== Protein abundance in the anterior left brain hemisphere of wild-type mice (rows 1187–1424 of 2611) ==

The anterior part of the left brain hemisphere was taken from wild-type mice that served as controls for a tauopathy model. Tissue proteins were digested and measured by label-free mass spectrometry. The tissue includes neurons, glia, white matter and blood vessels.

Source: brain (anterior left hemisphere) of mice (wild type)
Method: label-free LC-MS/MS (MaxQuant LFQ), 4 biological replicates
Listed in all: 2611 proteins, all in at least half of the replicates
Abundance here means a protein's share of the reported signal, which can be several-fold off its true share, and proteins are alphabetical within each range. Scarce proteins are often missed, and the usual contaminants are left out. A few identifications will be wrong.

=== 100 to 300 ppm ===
Arl8b – ADP-ribosylation factor-like protein 8B
Asah1 – Acid ceramidase
G6pdx – Glucose-6-phosphate 1-dehydrogenase X
Gdap1 – Ganglioside-induced differentiation-associated protein 1
Gsn – Gelsolin
H2az2/H2az1 – Histone H2A.V
Hebp1 – Heme-binding protein 1
Hint3 – Adenosine 5'-monophosphoramidase HINT3
Ilf2 – Interleukin enhancer-binding factor 2
Kcna2 – Potassium voltage-gated channel subfamily A member 2
Kctd12 – BTB/POZ domain-containing protein KCTD12
Mapk15 – Mitogen-activated protein kinase 15
Myo18a – Unconventional myosin-XVIIIa
Nit1 – Deaminated glutathione amidase
Pdcd6ip – Programmed cell death 6-interacting protein
Rab5b – Ras-related protein Rab-5B
Rbp1 – Retinol-binding protein 1
Relch – RAB11-binding protein RELCH
Rpl13a – Large ribosomal subunit protein uL13
Sms – Spermine synthase
Tln2 – Talin-2
Tpp1 – Tripeptidyl-peptidase 1

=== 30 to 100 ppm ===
Acadsb – Short/branched chain specific acyl-CoA dehydrogenase, mitochondrial
Acsl1 – Long-chain-fatty-acid--CoA ligase 1
Adam11 – Disintegrin and metalloproteinase domain-containing protein 11
Adam23 – Disintegrin and metalloproteinase domain-containing protein 23
Adprh – ADP-ribosylhydrolase ARH1
Adsl – Adenylosuccinate lyase
Adss2 – Adenylosuccinate synthetase isozyme 2
Agap3 – Arf-GAP with GTPase, ANK repeat and PH domain-containing protein 3
Alyref/Alyref2 – THO complex subunit 4
Anp32e – Acidic leucine-rich nuclear phosphoprotein 32 family member E
App – Amyloid-beta precursor protein
Arpp19 – cAMP-regulated phosphoprotein 19
Astn1 – Astrotactin-1
Atxn10 – Ataxin-10
Blvra – Biliverdin reductase A
Blvrb – Flavin reductase (NADPH)
Cab39 – Calcium-binding protein 39
Cacnb1 – Voltage-dependent L-type calcium channel subunit beta-1
Cadps2 – Calcium-dependent secretion activator 2
Camk1d – Calcium/calmodulin-dependent protein kinase type 1D
Caprin1 – Caprin-1
Cask – Peripheral plasma membrane protein CASK
Cbx1 – Chromobox protein homolog 1
Cd200 – OX-2 membrane glycoprotein
Cd81 – CD81 antigen
Cd82 – CD82 antigen
Cds2 – Phosphatidate cytidylyltransferase 2
Cenpv – Centromere protein V
Chchd3 – MICOS complex subunit Mic19
Chmp4b – Charged multivesicular body protein 4b
Cirbp – Cold-inducible RNA-binding protein
Clasp2 – CLIP-associating protein 2
Copg2 – Coatomer subunit gamma-2
Cops5 – COP9 signalosome complex subunit 5
Cops9 – COP9 signalosome complex subunit 9
Cpne1 – Copine-1
Cryl1 – Lambda-crystallin homolog
Csrp1 – Cysteine and glycine-rich protein 1
Cyb5r3 – NADH-cytochrome b5 reductase 3
Dctn3 – Dynactin subunit 3
Dctn5 – Dynactin subunit 5
Ddx3x/D1Pas1 – ATP-dependent RNA helicase DDX3X
Ddx3y – ATP-dependent RNA helicase DDX3Y
Dhx9 – DEAH box protein 9
Dnpep – Aspartyl aminopeptidase
Dpp3 – Dipeptidyl peptidase 3
Dpy30 – Protein dpy-30 homolog
Ehd1 – EH domain-containing protein 1
Eif3b – Eukaryotic translation initiation factor 3 subunit B
Eif3f – Eukaryotic translation initiation factor 3 subunit F
Eif3g – Eukaryotic translation initiation factor 3 subunit G
Eif3i – Eukaryotic translation initiation factor 3 subunit I
Eif4e – Eukaryotic translation initiation factor 4E
Elavl1 – ELAV-like protein 1
Ephx2 – Bifunctional epoxide hydrolase 2
Etfdh – Electron transfer flavoprotein-ubiquinone oxidoreductase, mitochondrial
Ewsr1 – RNA-binding protein EWS
Fah – Fumarylacetoacetase
Farp1 – FERM, ARHGEF and pleckstrin domain-containing protein 1
Farsa – Phenylalanine--tRNA ligase alpha subunit
Fau – Ubiquitin-like FUBI-ribosomal protein eS30 fusion protein
Fdps – Farnesyl pyrophosphate synthase
Fech – Ferrochelatase, mitochondrial
Flot1 – Flotillin-1
Fsd1 – Fibronectin type III and SPRY domain-containing protein 1
Gaa – Lysosomal alpha-glucosidase
Gabrb2 – Gamma-aminobutyric acid receptor subunit beta-2
Gart – Trifunctional purine biosynthetic protein adenosine-3
Gid8 – Glucose-induced degradation protein 8 homolog
Gk – Glycerol kinase
Gna11 – Guanine nucleotide-binding protein subunit alpha-11
Gnas – Guanine nucleotide-binding protein G(s) subunit alpha isoforms XLas
Gng13 – Guanine nucleotide-binding protein G(I)/G(S)/G(O) subunit gamma-13
Gpx4 – Phospholipid hydroperoxide glutathione peroxidase GPX4
Gstm7 – Glutathione S-transferase Mu 7
Gucy1b1 – Guanylate cyclase soluble subunit beta-1
H3c2 – Histone H3.2
Hars1 – Histidine--tRNA ligase, cytoplasmic
Hdgfl3 – Hepatoma-derived growth factor-related protein 3
Hepacam – Hepatic and glial cell adhesion molecule
Hexb – Beta-hexosaminidase subunit beta
Hip1r – Huntingtin-interacting protein 1-related protein
Hmox2 – Heme oxygenase 2
Hyou1 – Hypoxia up-regulated protein 1
Inpp4a – Inositol polyphosphate-4-phosphatase type I A
Isyna1 – Inositol-3-phosphate synthase 1
Itpa – Inosine triphosphate pyrophosphatase
Kcnd2 – A-type voltage-gated potassium channel KCND2
Khdrbs1 – KH domain-containing, RNA-binding, signal transduction-associated protein 1
Kiaa1671 – Uncharacterized protein KIAA1671
Kif1a – Kinesin-like protein KIF1A
Klc1 – Kinesin light chain 1
Lactb – Serine beta-lactamase-like protein LACTB, mitochondrial
Lamtor3 – Ragulator complex protein LAMTOR3
Lgi3 – Leucine-rich repeat LGI family member 3
Lrpap1 – Alpha-2-macroglobulin receptor-associated protein
Lrpprc – Leucine-rich PPR motif-containing protein, mitochondrial
Ly6h – Lymphocyte antigen 6H
Lypla1 – Acyl-protein thioesterase 1
Lztfl1 – Leucine zipper transcription factor-like protein 1
Madd – MAP kinase-activating death domain protein
Mapt – Microtubule-associated protein tau
Mars1 – Methionine--tRNA ligase, cytoplasmic
Mgst3 – Glutathione S-transferase 3, mitochondrial
Mob4 – MOB-like protein phocein
Mpi – Mannose-6-phosphate isomerase
Mrpl12 – Large ribosomal subunit protein bL12m
Mtfr1l – Mitochondrial fission regulator 1-like
Mthfd1 – C-1-tetrahydrofolate synthase, cytoplasmic
Mtnd1 – NADH-ubiquinone oxidoreductase chain 1
Myo6 – Unconventional myosin-VI
Nadk2 – NAD kinase 2, mitochondrial
Ncam2 – Neural cell adhesion molecule 2
Ndufb6 – NADH dehydrogenase [ubiquinone] 1 beta subcomplex subunit 6
Nebl – LIM zinc-binding domain-containing Nebulette
Nif3l1 – NIF3-like protein 1
Nlgn2 – Neuroligin-2
Nmt1 – Glycylpeptide N-tetradecanoyltransferase 1
Nptx1 – Neuronal pentraxin-1
Ociad1 – OCIA domain-containing protein 1
Ociad2 – OCIA domain-containing protein 2
Olfm1 – Noelin
Pa2g4 – Proliferation-associated protein 2G4
Pafah1b3 – Platelet-activating factor acetylhydrolase IB subunit alpha1
Pals2 – Protein PALS2
Pccb – Propionyl-CoA carboxylase beta chain, mitochondrial
Pcdh1 – Protocadherin 1
Pclo – Protein piccolo
Pcp4l1 – Purkinje cell protein 4-like protein 1
Pde10a – cAMP and cAMP-inhibited cGMP 3',5'-cyclic phosphodiesterase 10A
Pde1a – Dual specificity calcium/calmodulin-dependent 3',5'-cyclic nucleotide phosphodiesterase 1A
Pdk3 – [Pyruvate dehydrogenase (acetyl-transferring)] kinase isozyme 3, mitochondrial
Pepd – Xaa-Pro dipeptidase
Pfdn1 – Prefoldin subunit 1
Pfdn2 – Prefoldin subunit 2
Pithd1 – PITH domain-containing protein 1
Plpbp – Pyridoxal phosphate homeostasis protein
Polr2m – DNA-directed RNA polymerase II subunit GRINL1A
Por – NADPH--cytochrome P450 reductase
Ppif – Peptidyl-prolyl cis-trans isomerase F, mitochondrial
Ppp1r2 – Protein phosphatase inhibitor 2
Ppp2r5d – Serine/threonine-protein phosphatase 2A 56 kDa regulatory subunit
Ppp2r5e – Serine/threonine-protein phosphatase 2A 56 kDa regulatory subunit epsilon isoform
Prkce – Protein kinase C epsilon type
Prkcsh – Glucosidase 2 subunit beta
Prps2 – Ribose-phosphate pyrophosphokinase 2
Prpsap2 – Phosphoribosyl pyrophosphate synthase-associated protein 2
Prxl2a – Peroxiredoxin-like 2A
Psmd3 – 26S proteasome non-ATPase regulatory subunit 3
Psmd5 – 26S proteasome non-ATPase regulatory subunit 5
Psph – Phosphoserine phosphatase
Ptges2 – Prostaglandin E synthase 2
Ptges3 – Prostaglandin E synthase 3
Ptpn11 – Tyrosine-protein phosphatase non-receptor type 11
Qki – KH domain-containing RNA-binding protein QKI
Rab18 – Ras-related protein Rab-18
Rab3b – Ras-related protein Rab-3B
Rab6b – Ras-related protein Rab-6B
Rabggta – Geranylgeranyl transferase type-2 subunit alpha
Rbbp4 – Histone-binding protein RBBP4
Rbx1 – E3 ubiquitin-protein ligase RBX1
Rhob – Rho-related GTP-binding protein RhoB
Rpl26 – Large ribosomal subunit protein uL24
Rpl30 – Large ribosomal subunit protein eL30
Rpl7a – Large ribosomal subunit protein eL8
Rpl9 – Large ribosomal subunit protein uL6
Rps13 – Small ribosomal subunit protein uS15
Rps16 – Small ribosomal subunit protein uS9
Rps18 – Small ribosomal subunit protein uS13
Rps9 – Small ribosomal subunit protein uS4
Rwdd1 – RWD domain-containing protein 1
Sae1 – SUMO-activating enzyme subunit 1
Sec22b – Vesicle-trafficking protein SEC22b
Sec31a – Protein transport protein Sec31A
Serbp1 – SERPINE1 mRNA-binding protein 1
Sh3gl3 – Endophilin-A3
Sh3glb1 – Endophilin-B1
Slc30a3 – Probable proton-coupled zinc antiporter SLC30A3
Slc6a17 – Sodium-dependent neutral amino acid transporter SLC6A17
Slc8a1 – Sodium/calcium exchanger 1
Slk – STE20-like serine/threonine-protein kinase
Snph – Syntaphilin
Snx12 – Sorting nexin-12
Snx27 – Sorting nexin-27
Snx6 – Sorting nexin-6
Sord – Sorbitol dehydrogenase
Sri – Sorcin
Srpk2 – SRSF protein kinase 2
Ssbp1 – Single-stranded DNA-binding protein, mitochondrial
Stx12 – Syntaxin-12
Sult4a1 – Sulfotransferase 4A1
Syn3 – Synapsin-3
Tbc1d24 – TBC1 domain family member 24
Tbcb – Tubulin-folding cofactor B
Th – Tyrosine 3-monooxygenase
Tiprl – TIP41-like protein
Tmem11 – Transmembrane protein 11, mitochondrial
Tmem263 – Transmembrane protein 263
Tmem65 – Transmembrane protein 65
Tnpo3 – Transportin-3
Tomm40 – Mitochondrial import receptor subunit TOM40 homolog
Tpm4 – Tropomyosin alpha-4 chain
Trim28 – Transcription intermediary factor 1-beta
Tsfm – Elongation factor Ts, mitochondrial
Tsnax – Translin-associated protein X
Tuba8 – Tubulin alpha-8 chain
U2af1 – Splicing factor U2AF 35 kDa subunit
Uba2 – SUMO-activating enzyme subunit 2
Usp7 – Ubiquitin carboxyl-terminal hydrolase 7
Vcl – Vinculin
Vgf – Neurosecretory protein VGF
Wasf3 – Actin-binding protein WASF3
Wbp2 – WW domain-binding protein 2
Wdr37 – WD repeat-containing protein 37
Wdr47 – WD repeat-containing protein 47
Xpo1 – Exportin-1